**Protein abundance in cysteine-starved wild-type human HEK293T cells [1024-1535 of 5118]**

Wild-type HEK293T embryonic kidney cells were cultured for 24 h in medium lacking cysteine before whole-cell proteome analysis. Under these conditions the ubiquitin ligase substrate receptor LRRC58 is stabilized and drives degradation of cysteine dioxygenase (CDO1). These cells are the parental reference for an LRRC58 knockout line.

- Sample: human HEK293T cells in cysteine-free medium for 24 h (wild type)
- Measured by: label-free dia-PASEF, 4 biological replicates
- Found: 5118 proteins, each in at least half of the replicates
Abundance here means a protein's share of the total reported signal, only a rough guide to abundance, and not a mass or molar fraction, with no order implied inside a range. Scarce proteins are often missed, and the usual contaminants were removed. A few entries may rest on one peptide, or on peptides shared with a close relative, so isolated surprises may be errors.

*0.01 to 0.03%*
- ADH5
- ADK
- AFDN
- AHSA1
- AK1
- ALDH9A1
- AMOT
- ANXA6
- APEX1
- API5
- APOE
- ARIH2
- ARPC5
- ARPIN
- ASDURF
- ATN1
- ATP6V1E1
- B2M
- BCCIP
- BLOC1S2
- BOD1L1
- C19orf25
- C1orf122
- CAAP1
- CAP1
- CBR1
- CBR3
- CCDC59
- CCDC6
- CCDC97
- CCS
- CENPF
- CHAMP1
- CHCHD5
- CHERP
- CHMP2B
- CHP1
- CIAO1
- CIAO2B
- CKAP4
- CKMT1A
- CLINT1
- CNPY3
- COPE
- COX19
- CROCC
- CSDE1
- CTPS1
- CTSA
- CTSC
- CYB5A
- DARS1
- DLAT
- DNAJA1
- DPF2
- EFHD2
- EIF2S2
- EIF3A
- EIF3K
- EIF3L
- EIF4E
- EIF5B
- EMC8
- ERO1A
- ESD
- ESF1
- FAM162A
- FBL
- FDPS
- FKBP7
- FLYWCH2
- GCN1
- GGH
- GLA
- GLB1
- GLUD1
- GM2A
- GMPS
- GNAS
- GNS
- GOLGA4
- GOLGB1
- GPKOW
- GTF2I
- HADH
- HAGH
- HCFC1
- HEXIM1
- HMG20A
- HSD17B10
- HUWE1
- IDH3A
- IGF2BP1
- IPO7
- ISCU
- IWS1
- KCTD12
- KIAA1671
- KPNA2
- LDHAL6B
- LEO1
- LIMA1
- LSM1
- LTV1
- LUC7L
- LYAR
- LYRM7
- MAT2A
- MBNL1
- MCM4
- MEA1
- MIEN1
- MRFAP1
- MRGBP
- MRPL14
- MRPL53
- MRPS16
- MRRF
- MSRB2
- NAA10
- NCAPH
- NDUFA4
- NDUFS5
- NOP14
- NOP2
- NOP56
- NRF1
- NUDCD2
- NUP107
- OCIAD1
- PAFAH1B1
- PAWR
- PEX19
- PFKL
- PHAX
- PHF6
- PIH1D1
- PLIN3
- PNP
- PNPO
- POLD1
- POLDIP3
- POLR1C
- PPIAL4A
- PPIL3
- PPP1R14B
- PPP2CB
- PPT1
- PRCC
- PRMT5
- PRPF8
- PSMA2
- PSMB5
- PSMC5
- PSMD12
- PSMD13
- PSMD14
- PSMD6
- PSMD7
- PSME3IP1
- PSMF1
- PUF60
- PYCR2
- QKI
- RAB5C
- RAB7A
- RABIF
- RAE1
- RALYL
- RANBP2
- RBBP6
- RBM17
- RBMS2
- REXO2
- RIDA
- RIF1
- RNASET2
- RNF126
- RPA2
- RPL18A
- RPL28
- RPL32
- RPL36AL
- RPL37A
- RPS19BP1
- RPS23
- RSF1
- RSL1D1
- RTCB
- RTN3
- RWDD1
- SAE1
- SAR1A
- SARS1
- SCYL2
- SEPTIN11
- SEPTIN2
- SHTN1
- SKIC8
- SMARCA1
- SMARCE1
- SNX3
- SON
- SP1
- SPAG7
- SPART
- SPC24
- SPTBN1
- SSU72
- STRN4
- STX12
- SUCLA2
- SUPT16H
- SUPT4H1
- SURF2
- SYF2
- SYNCRIP
- TARDBP
- TBCD
- TFRC
- TNPO1
- TOMM5
- TOMM6
- TPP1
- TSC22D3
- TSN
- TSR2
- UBAP2
- UBE2E2
- UBE2I
- UBE2M
- UBL5
- UBQLN2
- UCHL5
- UGGT1
- UIMC1
- UNC45A
- UPF3B
- UQCRC1
- UQCRC2
- USP5
- USP7
- VAPB
- VAT1
- VCL
- VPS35
- WARS1
- WBP11
- WDR43
- WTAP
- XPOT
- YTHDF2
- YY1
- ZC3H11A
- ZC3H4
- ZNF428
- ZNF503
- ZNF703
- ZNF706

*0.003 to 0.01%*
- ACBD3
- ACOT7
- ACTR1A
- ACTR2
- ACTR3
- ACYP1
- ADD1
- ADI1
- AGA
- AHCTF1
- AHNAK2
- AIFM1
- AIMP2
- AIP
- AK4
- AKAP8L
- AKT1S1
- ALDH7A1
- ALDOC
- ANAPC16
- ANKFY1
- ANXA11
- ANXA7
- AP1B1
- ARCN1
- ARF5
- ARPC3
- ATP5PO
- ATP6V1F
- BICD2
- BID
- BIN1
- BOD1
- BRK1
- C15orf40
- C17orf75
- C5orf24
- C9orf78
- CAD
- CADM1
- CAPNS1
- CCDC25
- CCDC9
- CD2AP
- CD99
- CDC42
- CDC42EP1
- CENPV
- CEP170
- CETN3
- CHCHD1
- CHMP4A
- CNOT3
- COPB1
- COX6C
- CRK
- CSNK2B
- CTBP2
- CTH
- CUL3
- CUL4B
- CYB5B
- DCTN4
- DCTN6
- DDA1
- DDOST
- DDX5
- DIABLO
- DNAJC7
- DSN1
- DTYMK
- DYNC1H1
- EBNA1BP2
- EEF1E1
- EIF2S1
- EIF4A2
- EPB41
- ETF1
- EXOSC7
- EXOSC8
- FH
- FLNC
- GAA
- GBA1
- GCC2
- GDI1
- GEMIN6
- GID8
- GINS4
- GNG5
- GOLGA3
- GOT1
- GTF3C5
- HAT1
- HAX1
- HMGCS1
- HMGN4
- HP1BP3
- IDE
- IDH1
- IDH2
- IFT27
- ING5
- ISCA2
- ITGB1
- KLC1
- KLC4
- KPNA1
- LGMN
- LTA4H
- MAGOHB
- MAPK1
- MDK
- MED28
- MED29
- MRPL17
- MRPL32
- MRPL34
- MRPL52
- MRPS18A
- MRPS18C
- MRPS22
- MSN
- MXRA7
- MYBBP1A
- NAA15
- NDRG1
- NDUFA7
- NDUFB10
- NIP7
- NOP10
- NOP58
- NOSIP
- NUBP1
- NUDT11
- NUP133
- NUP160
- PACSIN2
- PAF1
- PARN
- PCYOX1
- PDHX
- PDLIM3
- PFAS
- PGRMC2
- PINX1
- PIR
- PITPNB
- PMF1
- PNISR
- PPIL1
- PPP1CC
- PRKAR2A
- PRPSAP2
- PSMB3
- PSMC1
- PSMC6
- PSMD8
- PSPH
- PUM1
- PYCR3
- RAC1
- RAD51AP1
- RALY
- RAP1A
- RBM10
- RDX
- RECQL5
- REEP5
- RNF113A
- RNPEP
- RPA1
- RPL10
- RPRD1B
- RPS26
- RRP36
- RSRC1
- RSRC2
- SCAF1
- SCAF11
- SDE2
- SDHB
- SEC22B
- SEC23A
- SEC23IP
- SETD7
- SF3B1
- SF3B6
- SFSWAP
- SFXN1
- SLC1A4
- SLC4A1AP
- SLTM
- SMN1
- SNAPIN
- SND1
- SNRNP48
- SNRPA
- SNRPD1
- SNX2
- SP3
- SPAG9
- SRXN1
- STAU1
- STK26
- SUCLG2
- SUPT6H
- SZRD1
- TACO1
- TASOR2
- TCEAL4
- TELO2
- THOC7
- TMA16
- TMED10
- TMEM263
- TNKS1BP1
- TOMM40
- TOMM7
- TOP1
- TOX4
- TPX2
- TSC22D2
- TSC22D4
- TSFM
- TSPAN6
- TUBA1A
- TUBB2B
- UBAC1
- UBE2A
- UBE2V2
- UBFD1
- UBR7
- UBXN7
- UGDH
- UPF1
- UQCC6
- UQCR10
- USO1
- VAMP3
- WBP4
- WDR12
- WDR18
- WDR3
- YAP1
- ZC3H14
- ZCCHC8
- ZNF280C
- ZNF346
- ZNF384
- ZNF593
- ZNF768
- ZPR1